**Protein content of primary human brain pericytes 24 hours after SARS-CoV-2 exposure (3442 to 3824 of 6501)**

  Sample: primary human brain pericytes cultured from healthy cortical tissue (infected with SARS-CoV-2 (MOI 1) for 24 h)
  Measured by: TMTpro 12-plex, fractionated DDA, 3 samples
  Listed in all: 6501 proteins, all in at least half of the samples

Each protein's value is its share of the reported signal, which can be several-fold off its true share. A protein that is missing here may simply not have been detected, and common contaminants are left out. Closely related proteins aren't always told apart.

| rank | symbol | name | amount (ppm) |
| --- | --- | --- | --- |
| 3442 | TACSTD2 | Tumor-associated calcium signal transducer 2 | 29 |
| 3443 | DDAH1 | N(G),N(G)-dimethylarginine dimethylaminohydrolase 1 | 29 |
| 3444 | GFER | FAD-linked sulfhydryl oxidase ALR | 29 |
| 3445 | TERF2IP | Telomeric repeat-binding factor 2-interacting protein 1 | 29 |
| 3446 | MSI2 | RNA-binding protein Musashi homolog 2 | 29 |
| 3447 | WDR75 | WD repeat-containing protein 75 | 29 |
| 3448 | ARFGEF1 | Brefeldin A-inhibited guanine nucleotide-exchange protein 1 | 29 |
| 3449 | HS2ST1 | Heparan sulfate 2-O-sulfotransferase 1 | 29 |
| 3450 | PRPS1 | Ribose-phosphate pyrophosphokinase 1 | 29 |
| 3451 | NUDT15 | Nucleotide triphosphate diphosphatase NUDT15 | 28 |
| 3452 | TIMM21 | Mitochondrial import inner membrane translocase subunit Tim21 | 28 |
| 3453 | SAR1B | Small COPII coat GTPase SAR1B | 28 |
| 3454 | DDX20 | Probable ATP-dependent RNA helicase DDX20 | 28 |
| 3455 | ARHGAP10 | Rho GTPase-activating protein 10 | 28 |
| 3456 | ERG28 | Ergosterol biosynthetic protein 28 homolog | 28 |
| 3457 | WDFY1 | WD repeat and FYVE domain-containing protein 1 | 28 |
| 3458 | SPATS2 | Spermatogenesis-associated serine-rich protein 2 | 28 |
| 3459 | ABHD16A | Phosphatidylserine lipase ABHD16A | 28 |
| 3460 | REXO4 | RNA exonuclease 4 | 28 |
| 3461 | PPIP5K2 | Inositol hexakisphosphate and diphosphoinositol-pentakisphosphate kinase 2 | 28 |
| 3462 | DCK | Deoxycytidine kinase | 28 |
| 3463 | CFAP97 | Cilia- and flagella-associated protein 97 | 28 |
| 3464 | MATN2 | Matrilin-2 | 28 |
| 3465 | TMEM192 | Transmembrane protein 192 | 28 |
| 3466 | SLMAP | Sarcolemmal membrane-associated protein | 28 |
| 3467 | OGFOD3 | 2-oxoglutarate and iron-dependent oxygenase domain-containing protein 3 | 28 |
| 3468 | HMOX1 | Heme oxygenase 1 | 28 |
| 3469 | PPM1B | Protein phosphatase 1B | 28 |
| 3470 | PARP12 | Protein mono-ADP-ribosyltransferase PARP12 | 28 |
| 3471 | MMP2 | 72 kDa type IV collagenase | 28 |
| 3472 | H2BC26 | Histone H2B type 3-B | 28 |
| 3473 | NKRF | NF-kappa-B-repressing factor | 28 |
| 3474 | PPP1R2 | Protein phosphatase inhibitor 2 | 28 |
| 3475 | LARP4 | La-related protein 4 | 28 |
| 3476 | ESF1 | ESF1 homolog | 28 |
| 3477 | PAIP2 | Polyadenylate-binding protein-interacting protein 2 | 28 |
| 3478 | UQCC1 | Ubiquinol-cytochrome c reductase complex assembly factor 1 | 28 |
| 3479 | ABR | Active breakpoint cluster region-related protein | 28 |
| 3480 | PIGK | GPI-anchor transamidase | 28 |
| 3481 | HSPA13 | Heat shock 70 kDa protein 13 | 28 |
| 3482 | NOP53 | Ribosome biogenesis protein NOP53 | 28 |
| 3483 | MEMO1 | Protein MEMO1 | 28 |
| 3484 | MRPS18C | Small ribosomal subunit protein bS18m | 28 |
| 3485 | ARG1 | Arginase-1 | 28 |
| 3486 | POGLUT2 | Protein O-glucosyltransferase 2 | 28 |
| 3487 | WDR46 | WD repeat-containing protein 46 | 28 |
| 3488 | EFL1 | Elongation factor-like GTPase 1 | 28 |
| 3489 | PUDP | Pseudouridine-5'-phosphatase | 28 |
| 3490 | RABEP2 | Rab GTPase-binding effector protein 2 | 28 |
| 3491 | ALG9 | Alpha-1,2-mannosyltransferase ALG9 | 28 |
| 3492 | NOP14 | Nucleolar protein 14 | 28 |
| 3493 | AARSD1 | Alanyl-tRNA editing protein Aarsd1 | 28 |
| 3494 | MRPL52 | Large ribosomal subunit protein mL52 | 28 |
| 3495 | RTCA | RNA 3'-terminal phosphate cyclase | 28 |
| 3496 | GMPPB | Mannose-1-phosphate guanylyltransferase catalytic subunit beta | 28 |
| 3497 | NCAPH | Condensin complex subunit 2 | 28 |
| 3498 | HABP4 | Intracellular hyaluronan-binding protein 4 | 28 |
| 3499 | MRPL14 | Large ribosomal subunit protein uL14m | 28 |
| 3500 | GTF2A2 | Transcription initiation factor IIA subunit 2 | 27 |
| 3501 | UBE2A | Ubiquitin-conjugating enzyme E2 A | 27 |
| 3502 | NRAS | GTPase NRas | 27 |
| 3503 | GPHN | Gephyrin | 27 |
| 3504 | VPS33B | Vacuolar protein sorting-associated protein 33B | 27 |
| 3505 | TPBG | Trophoblast glycoprotein | 27 |
| 3506 | WIPF2 | WAS/WASL-interacting protein family member 2 | 27 |
| 3507 | UBQLN2 | Ubiquilin-2 | 27 |
| 3508 | DDX47 | Probable ATP-dependent RNA helicase DDX47 | 27 |
| 3509 | PRXL2A | Peroxiredoxin-like 2A | 27 |
| 3510 | NUMBL | Numb-like protein | 27 |
| 3511 | TNS1 | Tensin-1 | 27 |
| 3512 | RINT1 | RAD50-interacting protein 1 | 27 |
| 3513 | VKORC1L1 | Vitamin K epoxide reductase complex subunit 1-like protein 1 | 27 |
| 3514 | CD74 | HLA class II histocompatibility antigen gamma chain | 27 |
| 3515 | KIF4A | Chromosome-associated kinesin KIF4A | 27 |
| 3516 | TRIP4 | Activating signal cointegrator 1 | 27 |
| 3517 | ADISSP | Adipose-secreted signaling protein | 27 |
| 3518 | BLOC1S3 | Biogenesis of lysosome-related organelles complex 1 subunit 3 | 27 |
| 3519 | STK4 | Serine/threonine-protein kinase 4 | 27 |
| 3520 | GPR108 | Protein GPR108 | 27 |
| 3521 | NIFK | MKI67 FHA domain-interacting nucleolar phosphoprotein | 27 |
| 3522 | RPL26L1 | Ribosomal protein uL24-like | 27 |
| 3523 | ZFYVE19 | Abscission/NoCut checkpoint regulator | 27 |
| 3524 | REPS2 | RalBP1-associated Eps domain-containing protein 2 | 27 |
| 3525 | NUP37 | Nucleoporin Nup37 | 27 |
| 3526 | AAAS | Aladin | 27 |
| 3527 | NOL8 | Nucleolar protein 8 | 27 |
| 3528 | RFC3 | Replication factor C subunit 3 | 27 |
| 3529 | PSMG2 | Proteasome assembly chaperone 2 | 27 |
| 3530 | ITGA1 | Integrin alpha-1 | 27 |
| 3531 | MPI | Mannose-6-phosphate isomerase | 27 |
| 3532 | DAD1 | Dolichyl-diphosphooligosaccharide--protein glycosyltransferase subunit DAD1 | 27 |
| 3533 | VKORC1 | Vitamin K epoxide reductase complex subunit 1 | 27 |
| 3534 | RAB8B | Ras-related protein Rab-8B | 27 |
| 3535 | FXN | Frataxin, mitochondrial | 27 |
| 3536 | SHTN1 | Shootin-1 | 27 |
| 3537 | SERPING1 | Plasma protease C1 inhibitor | 27 |
| 3538 | PIH1D1 | PIH1 domain-containing protein 1 | 27 |
| 3539 | KIAA2013 | Uncharacterized protein KIAA2013 | 27 |
| 3540 | UBQLN1 | Ubiquilin-1 | 27 |
| 3541 | GCSH | Glycine cleavage system H protein, mitochondrial | 27 |
| 3542 | NOB1 | RNA-binding protein NOB1 | 26 |
| 3543 | MRPL16 | Large ribosomal subunit protein uL16m | 26 |
| 3544 | DCP1A | mRNA-decapping enzyme 1A | 26 |
| 3545 | GSTZ1 | Maleylacetoacetate isomerase | 26 |
| 3546 | STEAP3 | Metalloreductase STEAP3 | 26 |
| 3547 | ATPAF1 | ATP synthase mitochondrial F1 complex assembly factor 1 | 26 |
| 3548 | ZNF622 | Cytoplasmic 60S subunit biogenesis factor ZNF622 | 26 |
| 3549 | TIGAR | Fructose-2,6-bisphosphatase TIGAR | 26 |
| 3550 | GOLGA7 | Golgin subfamily A member 7 | 26 |
| 3551 | PGK2 | Phosphoglycerate kinase 2 | 26 |
| 3552 | CYP20A1 | Cytochrome P450 20A1 | 26 |
| 3553 | PRORP | Mitochondrial ribonuclease P catalytic subunit | 26 |
| 3554 | DNAJC16 | DnaJ homolog subfamily C member 16 | 26 |
| 3555 | GIPC1 | PDZ domain-containing protein GIPC1 | 26 |
| 3556 | NOL7 | U3 small nucleolar RNA-associated protein NOL7 | 26 |
| 3557 | GABARAP | Gamma-aminobutyric acid receptor-associated protein | 26 |
| 3558 | BCAM | Basal cell adhesion molecule | 26 |
| 3559 | TTPAL | Alpha-tocopherol transfer protein-like | 26 |
| 3560 | TIMM23 | Mitochondrial import inner membrane translocase subunit Tim23 | 26 |
| 3561 | WDR37 | WD repeat-containing protein 37 | 26 |
| 3562 | SLC33A1 | Acetyl-coenzyme A transporter 1 | 26 |
| 3563 | UQCRH | Cytochrome b-c1 complex subunit 6, mitochondrial | 26 |
| 3564 | MTHFS | 5-formyltetrahydrofolate cyclo-ligase | 26 |
| 3565 | TTC19 | Tetratricopeptide repeat protein 19, mitochondrial | 26 |
| 3566 | CCZ1B | Vacuolar fusion protein CCZ1 homolog B | 26 |
| 3567 | RBM19 | Probable RNA-binding protein 19 | 26 |
| 3568 | AAMP | Angio-associated migratory cell protein | 26 |
| 3569 | CHAF1A | Chromatin assembly factor 1 subunit A | 26 |
| 3570 | UBQLN4 | Ubiquilin-4 | 26 |
| 3571 | EPS8L2 | Epidermal growth factor receptor kinase substrate 8-like protein 2 | 26 |
| 3572 | PPP6R1 | Serine/threonine-protein phosphatase 6 regulatory subunit 1 | 26 |
| 3573 | EARS2 | Nondiscriminating glutamyl-tRNA synthetase EARS2, mitochondrial | 26 |
| 3574 | RAB3D | Ras-related protein Rab-3D | 26 |
| 3575 | PPP2R1B | Serine/threonine-protein phosphatase 2A 65 kDa regulatory subunit A beta isoform | 26 |
| 3576 | POGZ | Pogo transposable element with ZNF domain | 26 |
| 3577 | ANKMY2 | Ankyrin repeat and MYND domain-containing protein 2 | 26 |
| 3578 | MEPCE | 7SK snRNA methylphosphate capping enzyme | 26 |
| 3579 | IFT81 | Intraflagellar transport protein 81 homolog | 26 |
| 3580 | SLC15A4 | Solute carrier family 15 member 4 | 26 |
| 3581 | SVEP1 | Sushi, von Willebrand factor type A, EGF and pentraxin domain-containing protein 1 | 26 |
| 3582 | ACBD6 | Acyl-CoA-binding domain-containing protein 6 | 26 |
| 3583 | GALNS | N-acetylgalactosamine-6-sulfatase | 26 |
| 3584 | INPPL1 | Phosphatidylinositol 3,4,5-trisphosphate 5-phosphatase 2 | 26 |
| 3585 | UBE2R2 | Ubiquitin-conjugating enzyme E2 R2 | 26 |
| 3586 | CUL4A | Cullin-4A | 26 |
| 3587 | COG1 | Conserved oligomeric Golgi complex subunit 1 | 26 |
| 3588 | LPCAT2 | Lysophosphatidylcholine acyltransferase 2 | 25 |
| 3589 | CDC23 | Cell division cycle protein 23 homolog | 25 |
| 3590 | TSPAN14 | Tetraspanin-14 | 25 |
| 3591 | VAMP7 | Vesicle-associated membrane protein 7 | 25 |
| 3592 | TMBIM1 | Protein lifeguard 3 | 25 |
| 3593 | WDR70 | WD repeat-containing protein 70 | 25 |
| 3594 | CEP170B | Centrosomal protein of 170 kDa protein B | 25 |
| 3595 | ZC3H11A | Zinc finger CCCH domain-containing protein 11A | 25 |
| 3596 | NSA2 | Ribosome biogenesis protein NSA2 homolog | 25 |
| 3597 | NECAP1 | Adaptin ear-binding coat-associated protein 1 | 25 |
| 3598 | CAMK1 | Calcium/calmodulin-dependent protein kinase type 1 | 25 |
| 3599 | TRAPPC12 | Trafficking protein particle complex subunit 12 | 25 |
| 3600 | ZFPL1 | Zinc finger protein-like 1 | 25 |
| 3601 | ATP11C | Phospholipid-transporting ATPase IG | 25 |
| 3602 | ABCC4 | ATP-binding cassette sub-family C member 4 | 25 |
| 3603 | YIPF4 | Protein YIPF4 | 25 |
| 3604 | ASNS | Asparagine synthetase [glutamine-hydrolyzing] | 25 |
| 3605 | B4GALT1 | Beta-1,4-galactosyltransferase 1 | 25 |
| 3606 | LAMTOR2 | Ragulator complex protein LAMTOR2 | 25 |
| 3607 | ZFP91 | E3 ubiquitin-protein ligase ZFP91 | 25 |
| 3608 | MRPL42 | Large ribosomal subunit protein mL42 | 25 |
| 3609 | TTYH3 | Protein tweety homolog 3 | 25 |
| 3610 | COG6 | Conserved oligomeric Golgi complex subunit 6 | 25 |
| 3611 | CTCF | Transcriptional repressor CTCF | 25 |
| 3612 | RAB29 | Ras-related protein Rab-7L1 | 25 |
| 3613 | VIPAS39 | Spermatogenesis-defective protein 39 homolog | 25 |
| 3614 | TBC1D23 | TBC1 domain family member 23 | 25 |
| 3615 | PHACTR4 | Phosphatase and actin regulator 4 | 25 |
| 3616 | SLC30A1 | Proton-coupled zinc antiporter SLC30A1 | 25 |
| 3617 | HSPA4L | Heat shock 70 kDa protein 4L | 25 |
| 3618 | MGLL | Monoglyceride lipase | 25 |
| 3619 | HS1BP3 | HCLS1-binding protein 3 | 25 |
| 3620 | VPS37A | Vacuolar protein sorting-associated protein 37A | 25 |
| 3621 | STXBP1 | Syntaxin-binding protein 1 | 25 |
| 3622 | STX17 | Syntaxin-17 | 25 |
| 3623 | C9orf78 | Splicing factor C9orf78 | 25 |
| 3624 | CEP55 | Centrosomal protein of 55 kDa | 25 |
| 3625 | NGLY1 | Peptide-N(4)-(N-acetyl-beta-glucosaminyl)asparagine amidase | 25 |
| 3626 | EGLN1 | Egl nine homolog 1 | 25 |
| 3627 | ZEB2 | Zinc finger E-box-binding homeobox 2 | 25 |
| 3628 | NOP9 | Nucleolar protein 9 | 25 |
| 3629 | PAK1IP1 | p21-activated protein kinase-interacting protein 1 | 25 |
| 3630 | EXOSC4 | Exosome complex component RRP41 | 25 |
| 3631 | GTPBP6 | Putative GTP-binding protein 6 | 25 |
| 3632 | BLOC1S5 | Biogenesis of lysosome-related organelles complex 1 subunit 5 | 25 |
| 3633 | ATG12 | Ubiquitin-like protein ATG12 | 25 |
| 3634 | WASHC2A | WASH complex subunit 2A | 25 |
| 3635 | SF3B5 | Splicing factor 3B subunit 5 | 25 |
| 3636 | PRKACA | cAMP-dependent protein kinase catalytic subunit alpha | 25 |
| 3637 | CDC34 | Ubiquitin-conjugating enzyme E2 R1 | 25 |
| 3638 | SPG21 | Maspardin | 25 |
| 3639 | UBE2D2 | Ubiquitin-conjugating enzyme E2 D2 | 25 |
| 3640 | MTR | Methionine synthase | 25 |
| 3641 | DCUN1D3 | DCN1-like protein 3 | 25 |
| 3642 | PDCL3 | Phosducin-like protein 3 | 25 |
| 3643 | RBM6 | RNA-binding protein 6 | 25 |
| 3644 | UBAP1 | Ubiquitin-associated protein 1 | 25 |
| 3645 | CSNK1D | Casein kinase I isoform delta | 25 |
| 3646 | MIPEP | Mitochondrial intermediate peptidase | 25 |
| 3647 | MKRN2 | E3 ubiquitin-protein ligase makorin-2 | 25 |
| 3648 | ALKBH5 | RNA demethylase ALKBH5 | 25 |
| 3649 | GGA3 | ADP-ribosylation factor-binding protein GGA3 | 24 |
| 3650 | WIPF1 | WAS/WASL-interacting protein family member 1 | 24 |
| 3651 | PTDSS2 | Phosphatidylserine synthase 2 | 24 |
| 3652 | SSU72 | RNA polymerase II subunit A C-terminal domain phosphatase SSU72 | 24 |
| 3653 | NEDD4 | E3 ubiquitin-protein ligase NEDD4 | 24 |
| 3654 | TAF6 | Transcription initiation factor TFIID subunit 6 | 24 |
| 3655 | RIOX2 | Ribosomal oxygenase 2 | 24 |
| 3656 | PRCC | Proline-rich protein PRCC | 24 |
| 3657 | GBP4 | Guanylate-binding protein 4 | 24 |
| 3658 | POLR2H | DNA-directed RNA polymerases I, II, and III subunit RPABC3 | 24 |
| 3659 | LIG3 | DNA ligase 3 | 24 |
| 3660 | SPEN | Msx2-interacting protein | 24 |
| 3661 | RBBP9 | Serine hydrolase RBBP9 | 24 |
| 3662 | ERBB2 | Receptor tyrosine-protein kinase erbB-2 | 24 |
| 3663 | CYP1B1 | Cytochrome P450 1B1 | 24 |
| 3664 | CRYZL1 | Quinone oxidoreductase-like protein 1 | 24 |
| 3665 | MTA1 | Metastasis-associated protein MTA1 | 24 |
| 3666 | RDH13 | Retinol dehydrogenase 13 | 24 |
| 3667 | ZC3HC1 | Zinc finger C3HC-type protein 1 | 24 |
| 3668 | HNRNPCL1 | Heterogeneous nuclear ribonucleoprotein C-like 1 | 24 |
| 3669 | ARFGEF2 | Brefeldin A-inhibited guanine nucleotide-exchange protein 2 | 24 |
| 3670 | PTEN | Phosphatidylinositol 3,4,5-trisphosphate 3-phosphatase and dual-specificity protein phosphatase PTEN | 24 |
| 3671 | GDE1 | Glycerophosphodiester phosphodiesterase 1 | 24 |
| 3672 | H2BC12 | Histone H2B type 1-K | 24 |
| 3673 | PLD1 | Phospholipase D1 | 24 |
| 3674 | TMEM179B | Transmembrane protein 179B | 24 |
| 3675 | CALCOCO1 | Calcium-binding and coiled-coil domain-containing protein 1 | 24 |
| 3676 | TELO2 | Telomere length regulation protein TEL2 homolog | 24 |
| 3677 | PPP4R3A | Serine/threonine-protein phosphatase 4 regulatory subunit 3A | 24 |
| 3678 | BRCC3 | Lys-63-specific deubiquitinase BRCC36 | 24 |
| 3679 | EXOG | Nuclease EXOG, mitochondrial | 24 |
| 3680 | C5orf24 | UPF0461 protein C5orf24 | 24 |
| 3681 | HDHD5 | Haloacid dehalogenase-like hydrolase domain-containing 5 | 24 |
| 3682 | SETD3 | Actin-histidine N-methyltransferase | 24 |
| 3683 | ABRACL | Costars family protein ABRACL | 24 |
| 3684 | LYRM2 | LYR motif-containing protein 2 | 24 |
| 3685 | RBM33 | RNA-binding protein 33 | 24 |
| 3686 | PPOX | Protoporphyrinogen oxidase | 24 |
| 3687 | DYNLT1 | Dynein light chain Tctex-type 1 | 24 |
| 3688 | CAMLG | Guided entry of tail-anchored proteins factor CAMLG | 24 |
| 3689 | MRPS11 | Small ribosomal subunit protein uS11m | 24 |
| 3690 | FAT1 | Protocadherin Fat 1 | 24 |
| 3691 | TUSC3 | Dolichyl-diphosphooligosaccharide--protein glycosyltransferase subunit TUSC3 | 24 |
| 3692 | ERGIC2 | Endoplasmic reticulum-Golgi intermediate compartment protein 2 | 24 |
| 3693 | CRNKL1 | Crooked neck-like protein 1 | 24 |
| 3694 | PHC2 | Polyhomeotic-like protein 2 | 24 |
| 3695 | MRPS17 | Small ribosomal subunit protein uS17m | 24 |
| 3696 | ATP5MK | ATP synthase F(0) complex subunit k, mitochondrial | 24 |
| 3697 | DDX41 | Probable ATP-dependent RNA helicase DDX41 | 24 |
| 3698 | DIS3L2 | DIS3-like exonuclease 2 | 24 |
| 3699 | SLC25A4 | ADP/ATP translocase 1 | 24 |
| 3700 | VCAN | Versican core protein | 24 |
| 3701 | RBFOX2 | RNA binding protein fox-1 homolog 2 | 23 |
| 3702 | FHL1 | Four and a half LIM domains protein 1 | 23 |
| 3703 | AQR | RNA helicase aquarius | 23 |
| 3704 | DHRS1 | Dehydrogenase/reductase SDR family member 1 | 23 |
| 3705 | GPATCH8 | G patch domain-containing protein 8 | 23 |
| 3706 | UBE4B | Ubiquitin conjugation factor E4 B | 23 |
| 3707 | ACSS2 | Acetyl-coenzyme A synthetase, cytoplasmic | 23 |
| 3708 | NUDT2 | Bis(5'-nucleosyl)-tetraphosphatase [asymmetrical] | 23 |
| 3709 | NT5DC3 | 5'-nucleotidase domain-containing protein 3 | 23 |
| 3710 | COG7 | Conserved oligomeric Golgi complex subunit 7 | 23 |
| 3711 | NCS1 | Neuronal calcium sensor 1 | 23 |
| 3712 | HSCB | Iron-sulfur cluster co-chaperone protein HscB | 23 |
| 3713 | EIF4E2 | Eukaryotic translation initiation factor 4E type 2 | 23 |
| 3714 | MT-CO1 | Cytochrome c oxidase subunit 1 | 23 |
| 3715 | TRIM47 | E3 ubiquitin-protein ligase TRIM47 | 23 |
| 3716 | HTRA2 | Serine protease HTRA2, mitochondrial | 23 |
| 3717 | MTMR1 | Phosphatidylinositol-3-phosphate phosphatase MTMR1 | 23 |
| 3718 | CCDC91 | Coiled-coil domain-containing protein 91 | 23 |
| 3719 | HDDC2 | 5'-deoxynucleotidase HDDC2 | 23 |
| 3720 | CUX1 | Protein CASP | 23 |
| 3721 | FDFT1 | Squalene synthase | 23 |
| 3722 | PFDN4 | Prefoldin subunit 4 | 23 |
| 3723 | UBN1 | Ubinuclein-1 | 23 |
| 3724 | CDS2 | Phosphatidate cytidylyltransferase 2 | 23 |
| 3725 | LCMT1 | Leucine carboxyl methyltransferase 1 | 23 |
| 3726 | UBA5 | Ubiquitin-like modifier-activating enzyme 5 | 23 |
| 3727 | TBC1D8 | TBC1 domain family member 8 | 23 |
| 3728 | YES1 | Tyrosine-protein kinase Yes | 23 |
| 3729 | HERC6 | Probable E3 ubiquitin-protein ligase HERC6 | 23 |
| 3730 | WLS | Protein wntless homolog | 23 |
| 3731 | IMP4 | U3 small nucleolar ribonucleoprotein protein IMP4 | 23 |
| 3732 | RPL36AL | Ribosomal protein eL42-like | 23 |
| 3733 | TSC22D4 | TSC22 domain family protein 4 | 23 |
| 3734 | EAF1 | ELL-associated factor 1 | 23 |
| 3735 | CIT | Citron Rho-interacting kinase | 23 |
| 3736 | PIK3R4 | Phosphoinositide 3-kinase regulatory subunit 4 | 23 |
| 3737 | NQO2 | Ribosyldihydronicotinamide dehydrogenase [quinone] | 23 |
| 3738 | NRM | Nurim | 23 |
| 3739 | CNOT3 | CCR4-NOT transcription complex subunit 3 | 23 |
| 3740 | FAM83H | Protein FAM83H | 23 |
| 3741 | TBCEL | Tubulin-specific chaperone cofactor E-like protein | 23 |
| 3742 | ELP2 | Elongator complex protein 2 | 23 |
| 3743 | OSTC | Oligosaccharyltransferase complex subunit OSTC | 23 |
| 3744 | NME7 | Nucleoside diphosphate kinase homolog 7 | 23 |
| 3745 | DDI2 | Protein DDI1 homolog 2 | 23 |
| 3746 | ERCC5 | DNA excision repair protein ERCC-5 | 23 |
| 3747 | PTBP3 | Polypyrimidine tract-binding protein 3 | 23 |
| 3748 | SPAG7 | Sperm-associated antigen 7 | 23 |
| 3749 | RAB4A | Ras-related protein Rab-4A | 23 |
| 3750 | ALG6 | Dolichyl pyrophosphate Man9GlcNAc2 alpha-1,3-glucosyltransferase | 23 |
| 3751 | CCDC127 | Coiled-coil domain-containing protein 127 | 23 |
| 3752 | RNF13 | E3 ubiquitin-protein ligase RNF13 | 23 |
| 3753 | VSIR | V-type immunoglobulin domain-containing suppressor of T-cell activation | 23 |
| 3754 | GTF2E1 | General transcription factor IIE subunit 1 | 22 |
| 3755 | LLPH | Protein LLP homolog | 22 |
| 3756 | EPM2AIP1 | EPM2A-interacting protein 1 | 22 |
| 3757 | CYBRD1 | Plasma membrane ascorbate-dependent reductase CYBRD1 | 22 |
| 3758 | RABGGTB | Geranylgeranyl transferase type-2 subunit beta | 22 |
| 3759 | STX6 | Syntaxin-6 | 22 |
| 3760 | RNF185 | E3 ubiquitin-protein ligase RNF185 | 22 |
| 3761 | DIP2B | Disco-interacting protein 2 homolog B | 22 |
| 3762 | PFDN5 | Prefoldin subunit 5 | 22 |
| 3763 | ATM | Serine-protein kinase ATM | 22 |
| 3764 | BCL2L1 | Bcl-2-like protein 1 | 22 |
| 3765 | TRMT1L | tRNA (guanine(27)-N(2))-dimethyltransferase | 22 |
| 3766 | ANKRD17 | Ankyrin repeat domain-containing protein 17 | 22 |
| 3767 | CCPG1 | Cell cycle progression protein 1 | 22 |
| 3768 | UTP3 | Something about silencing protein 10 | 22 |
| 3769 | HSF1 | Heat shock factor protein 1 | 22 |
| 3770 | LPCAT1 | Lysophosphatidylcholine acyltransferase 1 | 22 |
| 3771 | TCF25 | Ribosome quality control complex subunit TCF25 | 22 |
| 3772 | CALCOCO2 | Calcium-binding and coiled-coil domain-containing protein 2 | 22 |
| 3773 | ZNF593 | Zinc finger protein 593 | 22 |
| 3774 | NUDT4 | Diphosphoinositol polyphosphate phosphohydrolase 2 | 22 |
| 3775 | EEF2K | Eukaryotic elongation factor 2 kinase | 22 |
| 3776 | MCUR1 | Mitochondrial calcium uniporter regulator 1 | 22 |
| 3777 | HSD17B8 | (3R)-3-hydroxyacyl-CoA dehydrogenase | 22 |
| 3778 | NFIA | Nuclear factor 1 A-type | 22 |
| 3779 | LYSMD2 | LysM and putative peptidoglycan-binding domain-containing protein 2 | 22 |
| 3780 | CFAP36 | Cilia- and flagella-associated protein 36 | 22 |
| 3781 | NOC4L | Nucleolar complex protein 4 homolog | 22 |
| 3782 | NUMB | Protein numb homolog | 22 |
| 3783 | TIMM13 | Mitochondrial import inner membrane translocase subunit Tim13 | 22 |
| 3784 | C4A | Complement C4-A | 22 |
| 3785 | PRMT3 | Protein arginine N-methyltransferase 3 | 22 |
| 3786 | SYNRG | Synergin gamma | 22 |
| 3787 | DHRS7B | Dehydrogenase/reductase SDR family member 7B | 22 |
| 3788 | ISOC2 | Isochorismatase domain-containing protein 2 | 22 |
| 3789 | ECSIT | Evolutionarily conserved signaling intermediate in Toll pathway, mitochondrial | 22 |
| 3790 | EXOSC1 | Exosome complex component CSL4 | 22 |
| 3791 | BMI1 | Polycomb complex protein BMI-1 | 22 |
| 3792 | NDUFB8 | NADH dehydrogenase [ubiquinone] 1 beta subcomplex subunit 8, mitochondrial | 22 |
| 3793 | TMEM19 | Transmembrane protein 19 | 22 |
| 3794 | IRF3 | Interferon regulatory factor 3 | 22 |
| 3795 | CLPTM1L | Lipid scramblase CLPTM1L | 22 |
| 3796 | BRAT1 | Integrator complex assembly factor BRAT1 | 22 |
| 3797 | DOCK11 | Dedicator of cytokinesis protein 11 | 22 |
| 3798 | EHBP1 | EH domain-binding protein 1 | 22 |
| 3799 | FGFR1OP2 | FGFR1 oncogene partner 2 | 22 |
| 3800 | SMAD5 | Mothers against decapentaplegic homolog 5 | 22 |
| 3801 | HIRIP3 | HIRA-interacting protein 3 | 22 |
| 3802 | IRF2BP1 | Interferon regulatory factor 2-binding protein 1 | 22 |
| 3803 | YTHDF1 | YTH domain-containing family protein 1 | 22 |
| 3804 | DDX52 | Probable ATP-dependent RNA helicase DDX52 | 22 |
| 3805 | BOLA3 | BolA-like protein 3 | 22 |
| 3806 | MSTO1 | Protein misato homolog 1 | 22 |
| 3807 | PABPC3 | Polyadenylate-binding protein 3 | 22 |
| 3808 | CDK11B | Cyclin-dependent kinase 11B | 22 |
| 3809 | ENDOG | Endonuclease G, mitochondrial | 22 |
| 3810 | CCDC69 | Coiled-coil domain-containing protein 69 | 22 |
| 3811 | SLC27A4 | Long-chain fatty acid transport protein 4 | 22 |
| 3812 | ZMIZ1 | Zinc finger MIZ domain-containing protein 1 | 22 |
| 3813 | ANTXR1 | Anthrax toxin receptor 1 | 22 |
| 3814 | MPHOSPH6 | M-phase phosphoprotein 6 | 22 |
| 3815 | MDP1 | Magnesium-dependent phosphatase 1 | 22 |
| 3816 | WDR48 | WD repeat-containing protein 48 | 21 |
| 3817 | CCDC137 | Coiled-coil domain-containing protein 137 | 21 |
| 3818 | METTL1 | tRNA (guanine-N(7)-)-methyltransferase | 21 |
| 3819 | EIF4ENIF1 | Eukaryotic translation initiation factor 4E transporter | 21 |
| 3820 | MARCHF5 | E3 ubiquitin-protein ligase MARCHF5 | 21 |
| 3821 | CEBPD | CCAAT/enhancer-binding protein delta | 21 |
| 3822 | BAD | Bcl2-associated agonist of cell death | 21 |
| 3823 | LPIN1 | Phosphatidate phosphatase LPIN1 | 21 |
| 3824 | ROBO1 | Roundabout homolog 1 | 21 |